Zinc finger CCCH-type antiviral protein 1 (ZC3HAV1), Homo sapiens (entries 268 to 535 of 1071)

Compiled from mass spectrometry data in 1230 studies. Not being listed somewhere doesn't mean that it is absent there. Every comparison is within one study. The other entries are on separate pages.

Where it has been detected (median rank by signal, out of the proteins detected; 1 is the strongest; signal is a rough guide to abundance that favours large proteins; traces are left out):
A2780 cells	#1300 of 6100 (4 studies, 990 to 1500)
naive B cells	#970 of 3300 (2 studies, 780 to 1200)
trophoblast stem cells	#1200 of 5200 (2 studies, 480 to 2000)
glioblastoma tumor	#950 of 3100 (1 study)
SW480 cells	#1400 of 6700 (8 studies, middle half 1000 to 1900)
olfactory neuroepithelial cells	#930 of 2900 (1 study)
CCRF-CEM cells	#1000 of 3600 (1 study)
HLE-B3 cells	#1200 of 4600 (1 study)
IGROV1 cells	#1200 of 5200 (1 study)
SF188 cells	#910 of 2800 (1 study)
low-grade serous ovarian cancer cells	#1000 of 3400 (1 study)
P12-ICHIKAWA cells	#1000 of 3300 (1 study)
H226 cells	#970 of 3100 (1 study)
dental pulp stem cells	#1100 of 4400 (1 study)
H9 embryonic stem cells	#1200 of 4600 (1 study)
HT-1080 cells	#1400 of 6200 (4 studies, 950 to 1600)
KURAMOCHI cells	#1200 of 5100 (1 study)
HAP1 cells	#1500 of 7000 (12 studies, middle half 730 to 1700)
MRC-5 cells (Homo sapiens with Simian adenovirus Y25 with Severe acute respiratory syndrome coronavirus 2)	#1300 of 5900 (1 study)
HEK293 Flp-In cells	#1600 of 8400 (1 study)
PEER cells	#1000 of 3400 (1 study)
HEK293T cells	#1300 of 5300 (46 studies, middle half 1000 to 1500)
HSB-2 cells	#1000 of 3300 (1 study)
thymus	#980 of 3100 (1 study)
SaOS-2 cells	#1500 of 7000 (1 study)
HT-29 cells	#1500 of 7100 (6 studies, 270 to 1900)
astrocytes (Homo sapiens with Severe acute respiratory syndrome coronavirus 2)	#1300 of 5600 (1 study)
umbilical vein endothelial cells	#1300 of 5600 (4 studies, 1100 to 2200)
skeletal muscle myotubes	#1000 of 3400 (2 studies, 550 to 1500)
CD8+ T cells	#910 of 2600 (3 studies, 790 to 980)
astrocytes	#1100 of 4000 (3 studies, 950 to 1800)
oral squamous cell carcinoma	#1200 of 4600 (1 study)
macrophages	#1100 of 3600 (2 studies)
bronchial epithelial cells	#1100 of 3700 (3 studies, 680 to 1800)
Caco-2 cells (Homo sapiens with Severe acute respiratory syndrome coronavirus 2)	#1300 of 5100 (4 studies, 910 to 1700)
ovarian tumor	#1500 of 7300 (3 studies, 1200 to 2100)
luminal progenitor cells	#1400 of 5800 (1 study)
KARPAS-45 cells	#1000 of 3400 (1 study)
H460 cells	#1200 of 4800 (2 studies, 1100 to 1400)
22Rv1 cells	#1300 of 5100 (8 studies, middle half 1100 to 1500)
A549-ACE2 cells (Homo sapiens with Severe acute respiratory syndrome-related coronavirus)	#1400 of 5700 (1 study)
Panc-1 cells	#1400 of 5600 (8 studies, middle half 1200 to 1600)
astrocytes (Homo sapiens with Human immunodeficiency virus 1 with Severe acute respiratory syndrome coronavirus 2)	#1400 of 5600 (1 study)
OPM-2 cells	#1600 of 8100 (1 study)
iPSC-derived astrocytes (Homo sapiens with JC polyomavirus)	#1600 of 7600 (1 study)
HaCaT cells	#1100 of 3900 (7 studies, 780 to 1900)
SiHa cells (Homo sapiens with Human papillomavirus type 16)	#1100 of 3900 (1 study)
OECM-1 cells	#1500 of 6700 (1 study)
MV4-11 cells	#1500 of 6300 (6 studies, 810 to 2100)
SKOV3-IP1 cells	#1500 of 6300 (1 study)
adrenal gland	#1500 of 6300 (3 studies, 1100 to 2500)
JSQ-3 cells	#1000 of 3300 (1 study)
fibroblasts (Homo sapiens with human cytomegalovirus)	#1500 of 6600 (1 study)
HPAF-II cells	#960 of 2700 (3 studies, 840 to 1100)
HepAD38 cells	#1200 of 4400 (1 study)
induced hepatocytes	#1400 of 5900 (1 study)
MEG-01 cells	#1600 of 7300 (2 studies, 1500 to 1700)
RMG-1 cells	#940 of 2500 (1 study)
umbilical cord blood	#870 of 2200 (1 study)
RPTEC/TERT1 cells	#1100 of 3300 (2 studies, 840 to 1300)
SK-N-SH cells	#1100 of 3300 (1 study)
head and neck squamous cell carcinoma tumor	#1800 of 9200 (1 study)
PNT1A cells	#1400 of 5300 (1 study)
iPSC-derived microglia	#1500 of 6700 (2 studies, 1000 to 2100)
RPMI-8226 cells	#1500 of 6200 (2 studies, 680 to 2300)
HPB-ALL cells	#1100 of 3200 (1 study)
iPSC-derived myoblasts	#1400 of 5700 (1 study)
colorectal adenoma	#1400 of 5200 (2 studies, 1200 to 1500)
liver spheroids	#1500 of 5900 (1 study)
low-density neutrophils	#1100 of 3200 (1 study)
Expi293F cells	#1100 of 3400 (1 study)
THP-1 macrophages (Homo sapiens with Vaccinia virus)	#1600 of 7200 (1 study)
HMy2.C1R cells	#1700 of 7700 (1 study)
VCaP cells	#1500 of 6300 (2 studies, 1400 to 1700)
BT-20 cells	#1500 of 6000 (2 studies, 830 to 2100)
RERF-LC-KJ cells	#1100 of 3300 (1 study)
U-87 MG cells	#1700 of 7400 (3 studies, 820 to 1800)
CaOV3 cells	#1400 of 5000 (1 study)
MDA-MB-231 cells	#1300 of 4300 (36 studies, middle half 870 to 1600)
HCT116 cells	#1400 of 5400 (32 studies, middle half 1200 to 1900)
bone marrow stromal stem cells	#1200 of 3700 (1 study)
iPSC-derived astrocytes	#1600 of 6800 (4 studies, 1400 to 1900)
Huh7 cells	#1600 of 6900 (13 studies, middle half 860 to 2000)
Huh7 cells (Homo sapiens with Zika virus)	#830 of 1800 (1 study)
monocyte-derived dendritic cells	#900 of 2100 (1 study)
glioblastoma stem cells	#1100 of 2900 (2 studies, 820 to 1300)
MFM223 and MDA-MB-231 cells	#1600 of 6900 (1 study)
HEL cells	#1500 of 5500 (1 study)
metastatic pancreatic ductal adenocarcinoma tumor	#1600 of 7000 (1 study)
MIA PaCa-2 cells	#1500 of 5600 (10 studies, middle half 1200 to 1900)
hepatic stellate cells	#1600 of 6400 (1 study)
dermal lymphatic endothelial cells	#1400 of 4600 (1 study)
mammary xenograft tumor (Homo sapiens with Mus musculus)	#1800 of 8100 (1 study)
T47D cells	#1400 of 4800 (7 studies, 910 to 3100)
MRC-5 cells	#1400 of 4700 (2 studies, 1300 to 1400)
monocyte-derived macrophages	#1400 of 5000 (8 studies, middle half 1200 to 1900)
reticulocytes	#680 of 1200 (1 study)
leukemic stem/progenitor cells	#1800 of 7800 (1 study)
articular chondrocytes	#1700 of 7200 (1 study)
DU145 cells	#1600 of 6200 (2 studies, 1400 to 1800)
AC16 cells	#1600 of 6500 (2 studies, 1600 to 1700)
VL-17A cells	#1600 of 6100 (1 study)
HEK293A cells	#1300 of 4400 (1 study)
SH-SY5Y cells	#1700 of 7300 (14 studies, middle half 1300 to 2100)
mobilized peripheral blood CD34+ cells	#1800 of 8300 (1 study)
OV81.2 cells	#1700 of 7200 (1 study)
cancer-associated fibroblasts	#1700 of 6700 (2 studies, 1400 to 1900)
breast tumor	#1300 of 4100 (7 studies, 750 to 2000)
H1299 cells	#1700 of 7300 (3 studies, 1700 to 1800)
H441 cells	#1800 of 7600 (3 studies, 1200 to 2100)
ERα-CALUX cells	#1400 of 4700 (1 study)
RT-112 cells	#1000 of 2600 (2 studies, 720 to 1400)
SW1463 cells	#1900 of 8600 (1 study)
epithelial cells	#1100 of 2900 (1 study)
COR-L24 cells	#1900 of 8500 (1 study)
DLD-1 cells	#1300 of 3800 (9 studies, middle half 1000 to 1700)
AMO-1 cells	#1300 of 3900 (2 studies, 580 to 2000)
hCMEC/D3 cells	#1500 of 5500 (2 studies, 1200 to 1800)
H1975 cells	#1100 of 3000 (1 study)
ES-2 cells	#1400 of 4800 (1 study)
PC-3 cells	#1700 of 6400 (9 studies, middle half 1500 to 2000)
SK-N-BE(2) cells	#1700 of 6600 (2 studies, 1300 to 2000)
OVSAHO cells	#1500 of 5000 (1 study)
MCF-7 cells	#1400 of 4700 (29 studies, middle half 1000 to 2000)
SeAx cells	#1200 of 3500 (1 study)
enteroids	#1700 of 6300 (1 study)
HepG2 cells	#1600 of 5800 (21 studies, middle half 1100 to 2100)
OMM2.5 cells	#1200 of 3400 (1 study)
gingival fibroblasts (Homo sapiens with Human alphaherpesvirus 1)	#1500 of 5200 (1 study)
HPDE cells	#1100 of 2500 (1 study)
NCI-H2030 cells	#1600 of 5600 (2 studies, 1300 to 1900)
A431 cells	#1600 of 6200 (4 studies, 1400 to 2800)
SNU-387 cells	#1700 of 6300 (2 studies, 1400 to 1900)
SUP-T1 cells	#1100 of 2700 (2 studies, 1000 to 1200)
skin fibroblasts	#1300 of 3900 (8 studies, middle half 770 to 1700)
brain	#1600 of 5700 (2 studies, 1300 to 1900)
CD34+ bone marrow cells	#1300 of 4100 (1 study)
lentoid bodies	#2000 of 8700 (1 study)
92-1 cells	#1100 of 2900 (1 study)
SCC61 cells	#1200 of 3300 (1 study)
UPMD2 cells	#1200 of 3200 (1 study)
kidney tubulointerstitium	#1700 of 6800 (1 study)
HUVEC	#1700 of 6300 (6 studies, 740 to 2600)
NCI-H838 cells	#1200 of 3100 (1 study)
PEO1 cells	#1700 of 6300 (1 study)
pancreatic cancer cell lines	#1300 of 3500 (1 study)
ovarian carcinoma	#1400 of 4400 (1 study)
vertebra bone marrow	#1600 of 5400 (1 study)
melanoma	#1800 of 7300 (3 studies, 520 to 2500)
H4 cells	#1500 of 5100 (1 study)
epithelium overlying fibroblastic foci	#1100 of 2500 (1 study)
Hs 766T cells	#1100 of 2400 (2 studies, 980 to 1100)
KM12 cells	#1600 of 5500 (2 studies, 1500 to 1700)
synovial membrane	#1800 of 7000 (1 study)
internal thoracic artery endothelial cells	#1200 of 3000 (1 study)
bone marrow mesenchymal stromal cells	#1500 of 4800 (2 studies, 1300 to 1800)
ARPE-19 cells	#1800 of 6600 (2 studies, 1100 to 2400)
LS174T cells	#1500 of 4700 (2 studies, 1400 to 1600)
BE(2)-C cells	#1600 of 5400 (2 studies, 1600 to 1700)
HEK293 cells	#1700 of 5700 (50 studies, middle half 1100 to 1900)
skin-derived mast cells	#1400 of 4100 (1 study)
pancreas	#1600 of 5400 (4 studies, 850 to 1800)
HFE145 cells	#1100 of 2400 (1 study)
liver metastasis	#1800 of 7000 (1 study)
pancreatic ductal adenocarcinoma cells	#830 of 1400 (1 study)
limbal epithelial stem cells	#1400 of 4100 (1 study)
nasal mucosa	#1400 of 4000 (1 study)
OCI-AML2 cells	#1600 of 5200 (2 studies, 750 to 2400)
glioma stem cells	#1800 of 7000 (3 studies, 1200 to 1900)
myospheres	#1100 of 2500 (1 study)
platelets	#1300 of 3500 (5 studies, 620 to 1900)
AML blasts	#1700 of 5800 (2 studies, 1500 to 1900)
iPSC-derived cardiomyocytes	#1800 of 6400 (4 studies, 1400 to 2500)
cultured adipocytes	#1700 of 6000 (1 study)
peripheral blood leukemia cells	#1700 of 5600 (3 studies, 1400 to 1700)
SK-MEL-2 cells	#1800 of 6600 (1 study)
breast	#1700 of 5900 (3 studies, 960 to 3600)
Caco-2 cells	#1600 of 5200 (5 studies, 1100 to 2900)
BT40 cells	#1500 of 4600 (1 study)
SW48 cells	#1300 of 3400 (1 study)
MDA-MB-435 cells	#1000 of 2000 (1 study)
esophagus	#1500 of 4600 (4 studies, 1000 to 1800)
pancreatic stroma	#1700 of 5300 (1 study)
PC-3 and PC-3M cells	#1200 of 2600 (1 study)
Huh7 xenograft tumor (Homo sapiens with Mus musculus)	#1500 of 4400 (1 study)
epidermis	#1100 of 2400 (2 studies, 540 to 1700)
Tig120 fibroblasts	#1300 of 3500 (1 study)
NCM460 cells	#840 of 1300 (1 study)
choroid plexus organoids	#1800 of 6300 (1 study)
nasal epithelium ALI culture (Homo sapiens with Severe acute respiratory syndrome coronavirus 2)	#1500 of 4300 (1 study)
BeWo b30 cells	#1400 of 4000 (1 study)
lung tumor	#1600 of 4700 (5 studies, 720 to 2300)
SK-MEL-147 cells	#2000 of 8000 (1 study)
KGN cells	#1500 of 4100 (3 studies, 1000 to 1700)
SUIT-2 cells	#1100 of 2300 (2 studies, 960 to 1200)
iPS cells	#1500 of 4300 (3 studies, 1500 to 1700)
Caki-1 cells	#1100 of 2200 (3 studies, 770 to 1500)
temporal cortex	#1600 of 4800 (2 studies, 1300 to 1900)
NT2 cells	#1800 of 6100 (2 studies, 1500 to 2200)
ChiPS4 cells	#1400 of 3900 (1 study)
MO3.13 cells	#1000 of 1800 (4 studies, 720 to 1100)
colorectal cancer organoids	#1800 of 6200 (3 studies, 1300 to 2500)
OMM2.3 cells	#1300 of 3300 (1 study)
prostate tumor xenograft	#900 of 1500 (1 study)
SK-MEL-239 cells	#1600 of 4700 (1 study)
PL45 cells	#1200 of 2500 (1 study)
A375 cells	#1800 of 6000 (13 studies, middle half 1000 to 1900)
adipose-derived stem cells	#1300 of 3100 (1 study)
KCNR cells	#2200 of 8700 (1 study)
iPSC-derived retinal pigment epithelium	#2000 of 7600 (1 study)
stem cell-derived cerebral organoids	#1700 of 5600 (1 study)
AML cells	#1800 of 5800 (4 studies, 470 to 2600)
OCI-AML3 cells	#1500 of 4300 (3 studies, 690 to 1500)
JHOC-5 cells	#1900 of 6900 (2 studies, 1700 to 2200)
microglia	#2000 of 7200 (1 study)
colon	#1600 of 4400 (5 studies, 1000 to 2100)
liver endothelial cells	#2200 of 8400 (1 study)
patient-derived tumoroids	#1900 of 6600 (1 study)
OVCAR-3 cells	#2200 of 8700 (2 studies, 2100 to 2200)
RCC4 cells	#1900 of 6300 (1 study)
WPMY-1 cells	#1300 of 3100 (1 study)
A375R cells	#1800 of 5600 (1 study)
cardiac endothelial cells	#2200 of 8400 (1 study)
RPE1 cells	#1500 of 3800 (4 studies, 970 to 1800)
WaGa cells (Homo sapiens with Merkel cell polyomavirus)	#1500 of 4200 (1 study)
foreskin fibroblasts	#1300 of 3000 (3 studies, 540 to 1800)
brain endothelial cells	#2200 of 8500 (1 study)
lung	#1600 of 4600 (6 studies, 1000 to 2400)
LN-229 cells	#1300 of 2900 (1 study)
BLM cells	#2100 of 7700 (1 study)
blood outgrowth endothelial cells	#2200 of 8300 (1 study)
NCI-H660 cells	#2300 of 9500 (1 study)
HGEK-16 gingival keratinocytes (Homo sapiens with Aggregatibacter aphrophilus)	#1400 of 3300 (1 study)
colon cancer cells	#1900 of 6100 (1 study)
peripheral blood AML blasts	#1800 of 5500 (1 study)
kidney endothelial cells	#2200 of 8500 (1 study)
1411H cells	#1100 of 2100 (1 study)
HFF-1 cells	#1600 of 4700 (4 studies, 1100 to 2000)
HGEK-16 gingival keratinocytes	#1300 of 3100 (1 study)
BT-474 cells	#1800 of 5800 (4 studies, 720 to 2600)
C1R cells	#1100 of 2200 (1 study)
thoracic aorta	#2000 of 6800 (1 study)
lung endothelial cells	#2200 of 8500 (1 study)
AsPC-1 cells	#1500 of 4000 (3 studies, 1300 to 1700)
OV231 cells	#2000 of 7200 (1 study)
AC16 cells (Homo sapiens with Severe acute respiratory syndrome coronavirus 2)	#1600 of 4400 (1 study)
intestinal epithelial cell monolayers	#1800 of 5500 (1 study)
iPSC-derived macrophages	#1600 of 4500 (4 studies, 1100 to 2200)
SCC-25 cells	#1400 of 3300 (1 study)
prostate cancer organoids	#2000 of 7100 (1 study)
SK-N-BE(2)-C cells	#1700 of 4700 (1 study)
NCI-H1650 cells	#1400 of 3300 (1 study)
colon organoids	#1400 of 3300 (3 studies, 910 to 1900)
NUGC-4 cells	#1200 of 2300 (1 study)
HGEK-16 gingival keratinocytes (Homo sapiens with Aggregatibacter aphrophilus with Aggregatibacter actinomycetemcomitans)	#1400 of 3300 (1 study)
kidney	#1500 of 3900 (5 studies, 890 to 2100)
blood platelets	#1500 of 3700 (2 studies, 1300 to 1700)
pelvis bone marrow	#1800 of 5500 (1 study)
CHLA-266 cells	#1300 of 2700 (1 study)
endothelial colony forming cells	#2300 of 8300 (1 study)
pelvis	#1800 of 5400 (1 study)
NCI-H292 cells	#1900 of 6000 (1 study)
U2OS cells	#1800 of 5200 (18 studies, middle half 1600 to 2100)
intestinal organoid monolayers (Homo sapiens with microbial community)	#2000 of 6300 (1 study)
Mast97 cells	#2300 of 8700 (1 study)
Ewing sarcoma xenograft tumors (Homo sapiens with Mus musculus)	#1900 of 5600 (1 study)
dermal fibroblasts	#1800 of 5300 (10 studies, middle half 1000 to 2000)
WI-38 cells	#1300 of 2500 (1 study)